**At5g51010 (Rubredoxin-like superfamily protein) in Arabidopsis thaliana**

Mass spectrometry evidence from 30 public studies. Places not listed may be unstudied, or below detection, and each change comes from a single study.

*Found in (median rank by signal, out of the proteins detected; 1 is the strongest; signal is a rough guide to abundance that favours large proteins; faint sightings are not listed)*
• rosette [rank 1300 of 3800 (3 studies, 500 to 1400)]
• leaf [rank 1300 of 3100 (3 studies, 1200 to 1700)]
• shoot [rank 1800 of 6000 (3 studies, 640 to 1900)]
• whole plant [rank 1700 of 4500 (4 studies, 800 to 2500)]
• seedling [rank 1600 of 3900 (12 studies, middle half 1300 to 2300)]
• seedling (Arabidopsis thaliana with Actinacidiphila bryophytorum) [rank 1500 of 2400 (1 study)]
• seedling (Arabidopsis thaliana with Actinacidiphila cocklensis) [rank 1500 of 2400 (1 study)]
• leaf epidermis (Arabidopsis thaliana with Fusarium graminearum) [rank 2500 of 3600 (1 study)]
• seed [rank 4900 of 7800 (1 study)]

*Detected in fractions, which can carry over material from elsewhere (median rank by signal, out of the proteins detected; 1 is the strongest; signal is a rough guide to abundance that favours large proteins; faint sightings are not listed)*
• shoot, thylakoids [rank 180 of 2600 (1 study)]
• leaf, thylakoid membranes [rank 240 of 1100 (3 studies, 190 to 460)]

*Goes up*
• 15-day-old Arabidopsis thaliana Col-0 seedlings grown on MS agar with 1% sucrose; cycloheximide (24 h) vs no cycloheximide (24 h), wild type: 2x (n=5)
• Arabidopsis thaliana cell suspension cultures; light-grown vs dark-grown: 3.6x (n=4)

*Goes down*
• seedlings of Arabidopsis thaliana Col-0; gun1-101 clpc1 double mutant (20 days) vs wild type (11 days): 1.7x (n=3)
• 6-day-old Arabidopsis thaliana Col-0 seedlings; lincomycin vs untreated, in Col-0: 23x (n=3)
• 6-day-old Arabidopsis thaliana gun1-102 mutant seedlings; lincomycin vs untreated, in gun1-102 mutant: 22x (n=3)
• whole Arabidopsis thaliana plants; var1-1 mutant vs wild type, under cold stress at 12 °C: 2.3x (n=3)